# TG 50:5

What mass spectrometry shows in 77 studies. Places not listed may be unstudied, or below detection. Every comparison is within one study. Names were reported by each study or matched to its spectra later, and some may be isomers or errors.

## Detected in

* blood plasma (Homo sapiens): 15 studies
* liver (Mus musculus): 9 studies
* blood serum (Homo sapiens): 7 studies
* subcutaneous adipose tissue (Homo sapiens): 3 studies
* feces (Homo sapiens): 3 studies
* sciatic nerve (Mus musculus): 3 studies
* blood plasma (Mus musculus): 3 studies
* blood plasma (Rattus norvegicus): 3 studies
* visceral adipose tissue (Homo sapiens): 2 studies
* liver (Homo sapiens): 2 studies
* skeletal muscle (Mus musculus): 2 studies
* lung airways (Mus musculus): 2 studies
* blood serum (Mus musculus): 2 studies
* eggs (Aedes albopictus): 1 study
* bulb (Allium sativum): 1 study
* seed (Arabidopsis thaliana): 1 study
* duodenum (Canis lupus familiaris): 1 study
* ileum (Canis lupus familiaris): 1 study
* adipocytes (Homo sapiens): 1 study
* Huh-7 Lok cells (Homo sapiens): 1 study
* GSC 8-11 cells (Homo sapiens): 1 study
* pancreatic cyst fluid (Homo sapiens): 1 study
* skeletal muscle (Homo sapiens): 1 study
* muscle (Homo sapiens): 1 study
* K562 cells (Homo sapiens): 1 study
* tongue (Homo sapiens): 1 study
* BT-549 cells (Homo sapiens): 1 study
* breast milk (Homo sapiens): 1 study
* prostate (Homo sapiens): 1 study
* hepatocytes (Homo sapiens): 1 study
* HCT116 cells (Homo sapiens): 1 study
* thyroid (Homo sapiens): 1 study
* aortic valve (Homo sapiens): 1 study
* Hep3B cells (Homo sapiens): 1 study
* proximal small intestine (Mus musculus): 1 study
* distal small intestine (Mus musculus): 1 study
* dorsal root ganglion (Mus musculus): 1 study
* retina (Mus musculus): 1 study
* macrophages (Mus musculus): 1 study
* epididymal adipose tissue (Mus musculus): 1 study
* kidney (Mus musculus): 1 study
* blood serum (Mus musculus with Toxoplasma gondii): 1 study
* heart (Mus musculus): 1 study
* inguinal adipose tissue (Mus musculus): 1 study
* perigonadal adipose tissue (Mus musculus): 1 study
* MC38 tumor (Mus musculus): 1 study
* visceral adipose tissue (Mus musculus): 1 study
* feces (Mus musculus): 1 study
* supraspinatus muscle (Rattus norvegicus): 1 study
* distal colon (Rattus norvegicus): 1 study
* colon (Rattus norvegicus): 1 study
* intestinal neoplasm (Rattus norvegicus): 1 study
* gastrocnemius muscle (Rattus norvegicus): 1 study
* heart (Rattus norvegicus): 1 study
* lung (Rattus norvegicus): 1 study
* liver (Rattus norvegicus): 1 study
* fruit (Solanum lycopersicum): 1 study
* cultured cells (Trypanosoma brucei brucei): 1 study
* feces (microbial community with Homo sapiens): 1 study

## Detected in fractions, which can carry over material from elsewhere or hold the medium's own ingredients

* culture medium (Homo sapiens): 1 study
* blood plasma, lipoprotein fractions (Mus musculus): 1 study

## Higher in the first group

* metabolic syndrome (visit 1) vs control [blood plasma of adult humans]: 1.7× (n=10)
* db/db diabetic vs db/m control [blood plasma of mice]: 2.5× (n=5)
* 2 h after GLA-rich meal vs fasting baseline [blood plasma of healthy adults in a meal-challenge crossover study]: 6.3× (n=22)
* 2 h vs 0 h after a gamma-linolenic acid (borage oil) meal [blood plasma of healthy adult volunteers]: 6.5× (n=22)
* 4 h vs 0 h after a gamma-linolenic acid (borage oil) meal [blood plasma of healthy adult volunteers]: 6.7× (n=22)
* 2 h after GLA-rich borage oil meal vs before the meal [blood plasma of healthy adults]: 6.1× (n=22)
* 4 h after GLA-rich borage oil meal vs before the meal [blood plasma of healthy adults]: 6.2× (n=22)
* 2 h vs 0 h after gamma-linolenic acid fat meal [blood plasma of healthy adults]: 6.5× (n=22)
* 4 h vs 0 h after gamma-linolenic acid fat meal [blood plasma of healthy adults]: 6.4× (n=22)
* GLA fat meal (4 h) vs control fat meal (4 h) [blood plasma of healthy adult volunteers]: 3.3× (n=20)
* 4 h after GLA fat meal vs baseline [blood plasma of healthy adult volunteers]: 7.3× (n=22)
* 2 h vs 0 h after gamma-linolenic acid fat meal [blood plasma of healthy adult humans]: 8× (n=22)
* 4 h vs 0 h after gamma-linolenic acid fat meal [blood plasma of healthy adult humans]: 8.1× (n=22)
* 2 h after GLA-rich borage oil meal vs before the meal [blood plasma of healthy adults]: 9.6× (n=22)
* 4 h after GLA-rich borage oil meal vs before the meal [blood plasma of healthy adults]: 9.6× (n=22)
* gamma-linolenic acid (borage oil) meal vs control fat meal, both at 2 h [blood plasma of healthy adults]: 4.3× (n=20)
* gamma-linolenic acid (borage oil) meal vs control fat meal, both at 4 h [blood plasma of healthy adults]: 5.3× (n=20)
* 4 h after gamma-linolenic acid (borage oil) meal vs before the meal [blood plasma of healthy adults]: 10× (n=22)
* enteral nutrition diet vs omnivore diet, day 5 [blood plasma of healthy adult volunteers]: 1.7× (n=9)
* after meal vs before meal, high-fat diet [blood plasma of rats fed a high-fat diet]: 1.5× (n=10)
* trans vs cis unsaturated high-fat diet [blood plasma of Ldlr-/- mice fed a high-fat diet enriched in trans unsaturated fatty acids vs blood plasma of Ldlr-/- mice fed a high-fat diet enriched in cis unsaturated fatty acids]: 3.3× (n=10)
* eleostearic acid (25 µM, 8 h) vs vehicle, both with non-targeting siRNA [human BT-549 breast cancer cells]: 14× (n=3)
* eleostearic acid (25 µM, 8 h) vs vehicle, both with ACSL1 siRNA [human BT-549 breast cancer cells]: 9.8× (n=3)
* high-fat diet vs control diet, at 16 weeks [dorsal root ganglia of male C57BL/6 mice]: 4.1× (n=10)
* high-fat diet vs control diet, at 24 weeks [dorsal root ganglia of male C57BL/6 mice]: 2.2× (n=10)
* outer layer of 3D spheroid vs 2D monolayer [human HCT 116 colon carcinoma cells]: 15× (n=4)
* oleic acid (24 h) vs basal medium, in wild-type PNPLA3 cells [human Hep3B cells expressing wild-type PNPLA3]: 1.8× (n=12)
* oleic acid (24 h) vs basal medium, in PNPLA3(I148M) cells [human Hep3B cells expressing PNPLA3(I148M)]: 1.9× (n=12)
* PFOA vs vehicle [liver of male humanized PPARa mice]: 9.8× (n=5)
* maternal high-fat diet vs maternal control diet, offspring on control diet [liver of adult male C57BL/6 mice]: 5.2× (n=5)
* trans-fatty-acid vs cis-fatty-acid high-fat diet [liver of Ldlr-/- mice]: 3.2× (n=10)
* ozone vs filtered air, saline-sensitized [microdissected lung airways of adult male BALB/c mice]: 1.6× (n=8)
* obese vs lean, subcutaneous depot [subcutaneous white adipose tissue pools from humans]: 2.2× (n=3)
* 60 days after rotator cuff tear vs before tear [left supraspinatus muscle of rats]: 17× (n=5)
* obese vs lean, visceral depot [visceral white adipose tissue pools from humans]: 2× (n=3)

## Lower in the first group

* 6 months vs baseline on the Ornish diet [plasma of obese postmenopausal breast cancer survivors on the Ornish diet weight-loss program]: 2.1× (n=10)
* 1 month vs baseline on the South Beach diet [plasma of obese postmenopausal breast cancer survivors on the South Beach diet weight-loss program]: 2.2× (n=10)
* high-fat diet vs control diet, at 16 weeks [blood plasma of male C57BL/6 mice]: 2.1× (n=10)
* high-fat diet vs control diet, at 24 weeks [blood plasma of male C57BL/6 mice]: 2.1× (n=8)
* high-fat diet vs low-fat control diet, before meal [blood plasma of rats fed a high-fat diet vs blood plasma of rats fed a low-fat control diet]: 3.5× (n=10)
* high-fat diet vs low-fat control diet, after meal [blood plasma of rats fed a high-fat diet vs blood plasma of rats fed a low-fat control diet]: 2.1× (n=10)
* myriocin vs no myriocin, both on trans-unsaturated high-fat diet [blood plasma of Ldlr-/- mice fed a high-fat diet enriched in trans unsaturated fatty acids]: 2.2× (n=10)
* fasted vs fed in TgL mice after tamoxifen [serum of adult mice]: 2.9× (n=4)
* MMV688958 (0.5 µM, 5 h) vs DMSO [cultured bloodstream-form Trypanosoma brucei brucei strain 427 cells]: 1.7× (n=4)
* diet reversal to 10% fat vs continued high-fat diet, at 24 weeks [dorsal root ganglia of male C57BL/6 mice]: 3.8× (n=10)
* diet reversal to 10% fat vs continued high-fat diet, both with streptozotocin, at 24 weeks [dorsal root ganglia of male C57BL/6 mice]: 2.2× (n=10)
* specific-pathogen-free microbiota vs germ-free [feces of adult C57BL/6 mice]: 2.3× (n=6)
* aged (112 weeks) vs young (8 weeks) [liver of male C57BL/6J mice]: 2.1× (n=5)
* PFOA vs vehicle [liver of male PPARa-null mice]: 13× (n=3)
* macrophage Hif1a knockout vs wild type, maternal high-fat diet and control diet for offspring [liver of adult male C57BL/6 mice]: 6.9× (n=5)
* TgLC (tamoxifen-induced LIF) vs TgL control, both fasted [liver of TgL and TgLC transgenic mice injected with tamoxifen]: 1.9× (n=8)
* house dust mite sensitization vs saline, filtered air [microdissected lung airways of adult male BALB/c mice]: 1.9× (n=8)
* high fat diet vs control diet [visceral adipose tissue of C57BL/6 mice bearing MC38 tumors]: 1.9× (n=5)